## hisD – Histidinol dehydrogenase in Escherichia coli [P06988]

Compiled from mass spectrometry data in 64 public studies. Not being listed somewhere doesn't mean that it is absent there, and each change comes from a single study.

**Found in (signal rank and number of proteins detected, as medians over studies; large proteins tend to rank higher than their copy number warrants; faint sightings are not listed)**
• cultured cells (Escherichia coli with Eggerthella lenta) [rank 320 of 1300 (1 study)]
• cultured cells [rank 570 of 1700 (55 studies, middle half 320 to 980)]
• cultured cells (Escherichia coli with Piromyces finnis) [rank 760 of 1600 (1 study)]
• biofilm [rank 920 of 2100 (2 studies, 910 to 940)]
• cultured cells (Escherichia coli with Escherichia phage hildybeyeler) [rank 1300 of 2400 (1 study)]
• biofilm (Proteus mirabilis with Escherichia coli) [rank 2000 of 5300 (1 study)]
• cultured cells (Escherichia coli with Escherichia virus T7) [rank 1400 of 2700 (1 study)]
• biofilm (Proteus mirabilis with Escherichia coli with Enterococcus faecalis) [rank 2300 of 5700 (1 study)]

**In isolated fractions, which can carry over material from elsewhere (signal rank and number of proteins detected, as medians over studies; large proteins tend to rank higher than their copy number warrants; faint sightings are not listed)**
• cultured cells, soluble fraction [rank 340 of 2100 (1 study)]
• culture medium (Escherichia phage lambda with Escherichia coli) [rank 290 of 1500 (1 study)]
• cultured cells, insoluble fraction [rank 390 of 2100 (1 study)]
• cultured cells, OOPS interphase [rank 300 of 1100 (1 study)]

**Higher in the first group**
• Escherichia coli K-12 cells; norvaline added vs no addition, editing-deficient IleRS with clpB deletion: 1.8× (n=4)
• Escherichia coli K-12 cells; norvaline added vs no addition, editing-deficient IleRS: 2.1× (n=4)
• OOPS interphase (protein-RNA adducts) from UV-cross-linked Escherichia coli cells; RNase digestion vs no RNase: 2.1× (n=4)
• Escherichia coli ATCC 25922 grown to early stationary phase in Mueller-Hinton broth; nitroxoline-resistant mutant M7 vs wild type: 1.6× (n=4)
• engineered formatotrophic Escherichia coli K4 strains carrying the mevalonate pathway plasmid; K4M* strain vs K4e parental strain, during mevalonate production: 1.7× (n=4)
• engineered formatotrophic Escherichia coli K4 strains carrying the mevalonate pathway plasmid; evolved K4Me1 vs K4e parental strain, during mevalonate production: 1.5× (n=4)
• engineered formatotrophic Escherichia coli K4 strains carrying the mevalonate pathway plasmid; evolved K4Me2 vs K4e parental strain, during mevalonate production: 2.9× (n=4)
• engineered formatotrophic Escherichia coli K4 strains; evolved K4Me2 vs K4e parental strain: 1.6× (n=3)
• Escherichia coli BW25113 cells grown in M9 minimal medium; argR deletion vs wild type, both in glucose: 1.6× (n=3)
• Escherichia coli BW25113 cells grown in M9 minimal medium; argR deletion vs wild type, both in glucose plus L-arginine: 2× (n=3)
• Escherichia coli BW25113 cells grown in M9 minimal medium; argR deletion vs wild type, both in glucose plus casamino acids: 2.6× (n=3)
• soluble fraction of E. coli delta metC cells grown in minimal medium to stationary phase; Resc4 expression vs natural metC expression: 2.3× (n=3)
• human SNU-C5 colorectal cancer cells; EPEC-1 infection (2 h) vs uninfected: 4.8× (n=2)
• human SNU-C5 colorectal cancer cells; EPEC-2 infection (2 h) vs uninfected: 3.9× (n=2)
• human SNU-C5 colorectal cancer cells; EPEC-1 TirAA infection (2 h) vs uninfected: 6.5× (n=2)

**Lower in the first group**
• Escherichia coli K-12 cells growing in LB; 90 min outgrowth vs stationary phase (0 min): 1.8× (n=2)
• Escherichia coli K-12 DH5α cells grown in M9LB medium; exponential phase vs lag phase: 1.6× (n=3)
• OOPS interphase (protein-RNA adducts) from UV-cross-linked Escherichia coli K-12 DH5α cells grown in M9LB medium; exponential phase vs lag phase: 1.6× (n=3)
• Escherichia coli K-12 MG1655 cells grown in Gutnick minimal medium and nitrogen-starved for 24 h; sdsR deletion vs wild type: 1.5× (n=3)
• Escherichia coli ATCC 25922 grown to early stationary phase in Mueller-Hinton broth; nitroxoline-resistant mutant M10 vs wild type: 2.7× (n=4)
• Escherichia coli K-12 MG1655 cultures; lon E240K suppressor vs rnpA49 parent, both at 30 C: 2.4× (n=2)
• Escherichia coli K-12 MG1655 cultures; lon E240K suppressor vs rnpA49 parent, both at 40 C: 2.4× (n=2)
• Escherichia coli K-12 MG1655 cultures; 5x rnpA49 amplification vs rnpA49 parent, both at 30 C: 3.3× (n=2)
• Escherichia coli K-12 MG1655 cultures; 5x rnpA49 amplification vs rnpA49 parent, both at 40 C: 2.8× (n=2)
• Escherichia coli ATCC 25922 cultures in LB medium; recA deletion vs wild type, both treated with ciprofloxacin: 1.8× (n=6)
• Escherichia coli BW25113 cells grown in M9 minimal medium; glucose plus casamino acids vs glucose only, wild type: 5× (n=3)
• Escherichia coli BW25113 cells grown in M9 minimal medium; glucose plus casamino acids vs glucose only, argR deletion: 3× (n=3)
• Escherichia coli cells grown in M9 minimal medium; glucose plus casamino acids vs glucose only, strain LY177: 3.8× (n=3)

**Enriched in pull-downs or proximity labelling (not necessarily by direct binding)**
• pull-downs from Escherichia coli MG1655 lysate with immobilized DXPS-ABP 1 adducts; DXPS-ABP 1 adduct pull-down vs biotin control: 2.6× (n=3, technical repeats)